# DTNA Dystrobrevin alpha in Gallus gallus [A0A1D5NXN6]

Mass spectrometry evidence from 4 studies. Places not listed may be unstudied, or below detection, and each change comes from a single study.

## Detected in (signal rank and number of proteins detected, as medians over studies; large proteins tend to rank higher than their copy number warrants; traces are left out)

  breast muscle [rank 630 of 1300 (1 study)]
  brain [rank 2100 of 6300 (1 study)]

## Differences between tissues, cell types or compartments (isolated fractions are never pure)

  Gallus gallus embryo cells; migrasomes (collagen) vs cell body: 1.9x higher (n=3)
  Gallus gallus embryo cells; migrasomes (trypsin) vs cell body: 1.8x higher (n=2)

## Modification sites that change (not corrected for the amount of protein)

  S563 phosphorylation (A0A1D5NXN6): chicken embryos (blastoderm); 4 h incubation at 37.8 °C vs diapause: 1.6x higher (n=3)
  S665 phosphorylation (A0A1D5NXN6): chicken embryos (blastoderm); diapause (cold storage at 16 °C for about a week) vs fresh: 1.6x higher (n=3)
  S665 phosphorylation (A0A1D5NXN6): chicken embryos (blastoderm); 4 h incubation at 37.8 °C vs diapause: 2x lower (n=3)